**Gallus gallus WDR5B (WD repeat domain 5B)**

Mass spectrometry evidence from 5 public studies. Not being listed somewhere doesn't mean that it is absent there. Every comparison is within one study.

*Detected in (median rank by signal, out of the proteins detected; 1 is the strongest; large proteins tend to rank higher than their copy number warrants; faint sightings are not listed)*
* midbrain [rank 590 of 5800 (1 study)]
* bursa of Fabricius (Gallus gallus with Reticuloendotheliosis virus) [rank 1600 of 5600 (1 study)]
* DT40 cells [rank 1500 of 4100 (1 study)]
* brain [rank 2000 of 6300 (1 study)]
* liver [rank 3300 of 5300 (1 study)]

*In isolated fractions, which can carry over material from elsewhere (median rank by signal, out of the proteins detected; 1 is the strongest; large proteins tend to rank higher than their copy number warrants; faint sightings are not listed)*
* DT40 cells, chromatin [rank 740 of 4200 (1 study)]